== Wnt4 – Protein Wnt-4 in Mus musculus [P22724] ==

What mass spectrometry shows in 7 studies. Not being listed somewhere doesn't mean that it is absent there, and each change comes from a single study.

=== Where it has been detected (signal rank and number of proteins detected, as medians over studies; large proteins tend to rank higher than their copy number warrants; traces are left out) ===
  pancreatic islets  #3600 of 8400 (3 studies, 3400 to 4100)

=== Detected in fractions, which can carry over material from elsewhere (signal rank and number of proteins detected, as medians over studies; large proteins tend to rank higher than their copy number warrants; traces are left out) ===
  TKE2 cells, extracellular vesicles  #340 of 1200 (1 study)

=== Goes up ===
  Foxn1 overexpression vs GFP control, both in normoxia — cultured mouse keratinocytes co-cultured with dermal fibroblasts — 5.8×
  Foxn1 overexpression vs GFP control, both in hypoxia — cultured mouse keratinocytes co-cultured with dermal fibroblasts — 6.9×

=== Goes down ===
  450 mOsm/l medium vs 350 mOsm/l control, both at 37 °C — quiescent primary lung fibroblasts from mice, grown to confluence in culture — 1.4× (n=2)
  32 °C vs 37 °C, both in 350 mOsm/l medium — quiescent primary lung fibroblasts from mice, grown to confluence in culture — 2× (n=2)
  doxycycline-induced ERG expression vs untreated — secreted proteins in conditioned medium of mouse prostate organoids carrying a doxycycline-inducible ERG vector — 3.9× (n=4)